== Homo sapiens Leucine-rich alpha-2-glycoprotein (LRG1) (entries 1 to 158 of 317) ==

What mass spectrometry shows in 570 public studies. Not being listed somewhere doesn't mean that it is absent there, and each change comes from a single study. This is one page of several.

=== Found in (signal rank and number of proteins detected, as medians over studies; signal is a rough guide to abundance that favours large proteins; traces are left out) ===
• IVF culture medium  no. 8 of 88 (1 study)
• amniotic fluid  no. 69 of 1700 (2 studies, 52 to 86)
• bile  no. 96 of 2000 (2 studies, 77 to 110)
• bronchoalveolar lavage fluid (Homo sapiens with Severe acute respiratory syndrome coronavirus 2)  no. 58 of 720 (1 study)
• vitreous humor  no. 53 of 600 (4 studies, 43 to 100)
• bronchoalveolar lavage fluid  no. 98 of 1800 (5 studies, 50 to 1100)
• mural thrombus  no. 100 of 1700 (1 study)
• blood plasma (Homo sapiens with Severe acute respiratory syndrome coronavirus 2)  no. 44 of 290 (1 study)
• cerebrospinal fluid (Homo sapiens with Streptococcus pneumoniae)  no. 34 of 160 (1 study)
• aqueous humor  no. 72 of 700 (7 studies, 41 to 400)
• surgical drain fluid  no. 120 of 1700 (1 study)
• gingival crevicular fluid (Homo sapiens with microbial community)  no. 150 of 2500 (1 study)
• skull bone marrow  no. 210 of 4300 (1 study)
• follicular fluid  no. 79 of 590 (2 studies, 52 to 110)
• blood  no. 96 of 760 (2 studies, 79 to 110)
• synovial fluid  no. 62 of 310 (3 studies, 39 to 180)
• urine  no. 100 of 810 (14 studies, middle half 55 to 220)
• tear fluid  no. 190 of 2400 (7 studies, 150 to 780)
• cerebrospinal fluid  no. 100 of 680 (34 studies, middle half 82 to 130)
• aortic valve  no. 240 of 3800 (1 study)
• drain fluid  no. 160 of 1500 (1 study)
• dermal interstitial fluid  no. 150 of 1300 (1 study)
• blood plasma  no. 76 of 320 (77 studies, middle half 56 to 93)
• infrarenal aorta  no. 210 of 2300 (1 study)
• exhaled breath condensate  no. 75 of 270 (1 study)
• blood serum  no. 81 of 320 (35 studies, middle half 56 to 91)
• nasal secretions  no. 180 of 1400 (1 study)
• mitral valve  no. 210 of 1900 (2 studies, 110 to 300)
• pelvis bone marrow  no. 360 of 5500 (1 study)
• skull  no. 330 of 4200 (2 studies, 59 to 600)
• vertebra bone marrow  no. 390 of 5400 (1 study)
• sputum  no. 170 of 960 (5 studies, 50 to 410)
• gingival crevicular fluid  no. 170 of 880 (1 study)
• uterine fluid  no. 290 of 2400 (1 study)
• cord blood plasma  no. 78 of 150 (1 study)
• wound fluid  no. 180 of 750 (1 study)
• mammary gland  no. 200 of 950 (1 study)
• sonicate fluid  no. 310 of 1900 (2 studies, 91 to 530)
• cardiac microtissue  no. 410 of 3300 (1 study)
• lymph node perfusate  no. 280 of 1500 (1 study)
• pelvis  no. 540 of 5400 (1 study)
• synovial membrane  no. 630 of 7000 (1 study)
• saliva  no. 220 of 740 (13 studies, middle half 170 to 270)
• exhaled breath condensate (Homo sapiens with Mycobacterium tuberculosis)  no. 130 of 240 (1 study)
• visceral adipose tissue  no. 390 of 2300 (3 studies, 210 to 830)
• femoral artery  no. 500 of 3600 (1 study)
• skin  no. 500 of 3400 (11 studies, middle half 420 to 940)
• vertebra  no. 650 of 5700 (1 study)
• seminal plasma  no. 240 of 780 (1 study)
• semen  no. 320 of 1300 (2 studies, 94 to 540)
• carotid atherosclerotic plaque  no. 500 of 3000 (2 studies, 350 to 640)
• platelet-rich fibrin  no. 120 of 180 (1 study)
• left atrium  no. 700 of 5300 (1 study)
• right ventricle myocardium  no. 500 of 2600 (1 study)
• blood neutrophils  no. 600 of 3500 (10 studies, middle half 400 to 880)
• lung  no. 600 of 3400 (9 studies, middle half 500 to 1300)
• left ventricle myocardium  no. 440 of 1700 (2 studies, 260 to 620)
• intestine  no. 500 of 2200 (1 study)
• meninges  no. 570 of 2800 (2 studies, 300 to 840)
• dermis  no. 310 of 810 (1 study)
• stratum corneum  no. 640 of 3500 (1 study)
• heart left ventricle  no. 620 of 3100 (5 studies, 560 to 1200)
• breast  no. 540 of 2300 (6 studies, 230 to 2000)
• colon submucosa/wall  no. 620 of 3000 (1 study)
• cerebral thrombus  no. 270 of 530 (1 study)
• carotid artery  no. 410 of 1200 (2 studies, 140 to 680)
• subcutaneous adipose tissue  no. 660 of 3100 (4 studies, 440 to 1700)
• feces  no. 300 of 610 (1 study)
• pleura  no. 900 of 5500 (1 study)
• coronary artery  no. 370 of 880 (1 study)
• ocular surface  no. 510 of 1600 (1 study)
• thrombus  no. 540 of 1800 (2 studies, 290 to 790)
• dental pulp  no. 390 of 870 (1 study)
• left ventricle  no. 960 of 5000 (5 studies, 450 to 3100)
• oocytes  no. 610 of 1900 (1 study)
• right atrium  no. 1100 of 5200 (2 studies, 800 to 1300)
• ovarian carcinoma  no. 980 of 4400 (1 study)
• trigeminal ganglion  no. 720 of 2300 (1 study)
• lung adenocarcinoma  no. 1100 of 4800 (2 studies, 750 to 1400)
• olfactory mucosa  no. 900 of 3300 (1 study)
• head and neck squamous cell carcinoma tumor  no. 1600 of 9200 (1 study)
• pancreatic tumor  no. 1200 of 5100 (4 studies, 910 to 2900)
• urinary bladder  no. 1100 of 4600 (1 study)
• tear fluid and conjunctival cells  no. 550 of 1100 (1 study)
• skeletal muscle fibers  no. 810 of 2100 (2 studies, 510 to 1100)
• ovary  no. 1100 of 3600 (2 studies, 530 to 1600)
• kidney  no. 1100 of 3800 (4 studies, 380 to 1800)
• liver metastasis  no. 1500 of 7000 (1 study)
• breast tumor  no. 1100 of 3500 (6 studies, 550 to 2600)
• neutrophils  no. 990 of 2900 (5 studies, 580 to 1100)
• pancreatic stroma  no. 1400 of 5300 (1 study)
• tumor interstitial fluid  no. 900 of 2200 (1 study)
• muscle-tendon tissue  no. 1100 of 3000 (1 study)
• ovarian tumor  no. 1700 of 7300 (3 studies, 1100 to 1800)
• outer annulus fibrosus  no. 780 of 1500 (1 study)
• articular cartilage  no. 1300 of 3800 (2 studies, 240 to 2300)
• heart  no. 1400 of 4200 (3 studies, 350 to 2400)
• colon  no. 1400 of 4400 (5 studies, 910 to 2400)
• metastatic tumor  no. 1000 of 2100 (1 study)
• paraganglioma  no. 1300 of 3500 (1 study)
• lung tumor  no. 1700 of 5700 (4 studies, 1200 to 2600)
• thyroid gland  no. 1500 of 4100 (2 studies, 1400 to 1600)
• lymph node  no. 1000 of 2000 (1 study)
• pancreatic neuroendocrine neoplasm  no. 1900 of 7000 (1 study)
• colorectal tumor  no. 1700 of 5100 (4 studies, 950 to 2200)
• appendix  no. 1100 of 2000 (1 study)
• myocardium  no. 1200 of 2800 (1 study)
• colon mucosa  no. 1400 of 3700 (4 studies, 690 to 2000)
• left atrial appendage  no. 1100 of 2200 (1 study)
• intervertebral disc  no. 880 of 1400 (1 study)
• low-density neutrophils  no. 1400 of 3200 (1 study)
• interventricular septum  no. 1800 of 5400 (1 study)
• kidney cortex  no. 1700 of 4600 (2 studies, 1400 to 2000)
• pancreatic islets  no. 1800 of 5200 (2 studies, 1400 to 2100)
• esophagus  no. 1900 of 5800 (3 studies, 1700 to 2400)
• melanoma  no. 2000 of 6100 (2 studies, 1800 to 2100)
• skeletal muscle  no. 1400 of 3000 (5 studies, 1000 to 2100)
• NB4 cells  no. 1700 of 3800 (1 study)
• fibroblastic foci  no. 1400 of 2700 (1 study)
• colon organoids  no. 2300 of 6800 (1 study)
• motor cortex  no. 1500 of 3000 (1 study)
• jejunal mucosa  no. 2300 of 6400 (1 study)
• melanoma tumor  no. 1500 of 2700 (1 study)
• skin organoid epidermis  no. 2400 of 7100 (1 study)
• oral squamous cell carcinoma  no. 2000 of 4600 (1 study)
• exocrine pancreas  no. 2200 of 5800 (2 studies, 1100 to 3400)
• exocrine pancreas parenchyma  no. 2300 of 5900 (1 study)
• kidney tubulointerstitium  no. 2500 of 6800 (1 study)
• infected red blood cells (Plasmodium falciparum with Homo sapiens)  no. 1300 of 1900 (1 study)
• sperm  no. 1500 of 2300 (4 studies, 1300 to 5700)
• ECRF24 cells  no. 1700 of 3300 (1 study)
• adrenal gland  no. 2400 of 6300 (3 studies, 1300 to 3000)
• tumor  no. 2400 of 6200 (1 study)
• thoracic aorta  no. 2600 of 6800 (1 study)
• hepatocytes  no. 2200 of 4600 (4 studies, 1100 to 3100)
• liver  no. 2200 of 4900 (14 studies, middle half 1700 to 2800)
• adrenal medulla  no. 1600 of 2400 (1 study)
• monocytes  no. 1800 of 3000 (1 study)
• pancreas  no. 2700 of 6300 (2 studies, 1900 to 3500)
• nasal mucosa  no. 2200 of 4000 (1 study)
• rectal cancer  no. 2200 of 4000 (1 study)
• medulloblastoma  no. 3100 of 7700 (2 studies, 3000 to 3100)
• medulloblastoma tumor  no. 3200 of 8300 (1 study)
• prostate  no. 2400 of 4700 (2 studies, 1300 to 3500)
• primary hepatocytes  no. 2700 of 5400 (2 studies, 1800 to 3500)
• substantia nigra  no. 2700 of 5200 (1 study)
• ileum  no. 2200 of 3500 (1 study)
• metastatic pancreatic ductal adenocarcinoma tumor  no. 3100 of 7000 (1 study)
• occipital artery  no. 2400 of 4200 (1 study)
• mammary xenograft tumor (Homo sapiens with Mus musculus)  no. 3600 of 8300 (1 study)
• municipal wastewater influent (microbial community with Homo sapiens)  no. 3700 of 9000 (1 study)
• colorectal adenoma  no. 2900 of 5200 (2 studies, 2700 to 3000)
• hepatocyte spheroids  no. 2400 of 3700 (1 study)
• BT-20 cells  no. 3600 of 8100 (1 study)
• right atrial appendage  no. 2500 of 3900 (1 study)
• frontal cortex  no. 3100 of 5500 (2 studies, 1500 to 4800)
• CA1 region of hippocampus  no. 3100 of 5300 (1 study)
• temporal artery  no. 2700 of 4200 (1 study)